Purple acid phosphatase (papl-1) in Caenorhabditis elegans

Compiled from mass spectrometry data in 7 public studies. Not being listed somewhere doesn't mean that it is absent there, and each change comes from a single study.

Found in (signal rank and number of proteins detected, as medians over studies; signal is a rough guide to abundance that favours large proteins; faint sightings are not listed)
intestine [no. 1400 of 2100 (1 study)]
young adult [no. 2600 of 5400 (1 study)]
whole animal [no. 3300 of 5500 (2 studies, 2900 to 3700)]

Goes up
soluble fraction of lysate from non-synchronized hsp-17 deletion Caenorhabditis elegans heated at 37 °C; added Sip1 vs no added chaperone: 5.4-fold (n=4)

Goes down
whole L1 larvae of Caenorhabditis elegans lin-52(n771) mutants; UV-B (60 mJ/cm2, 6 h) vs mock treatment: 1.7-fold (n=5)
whole adult Caenorhabditis elegans worms fed E. coli HT115; ncl-1 RNAi vs control RNAi at adult day 6: 1.9-fold (n=5)
1-day-old adult Caenorhabditis elegans wild-type worms; cisplatin (300 ug/ml, 6 h) vs untreated: 2.5-fold (n=4)

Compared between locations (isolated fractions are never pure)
Caenorhabditis elegans; gonad vs intestine, tissue pooled from five worms: quantified only in intestine, 5 worms (n=4)
Caenorhabditis elegans; gonad vs intestine: quantified only in intestine (n=3)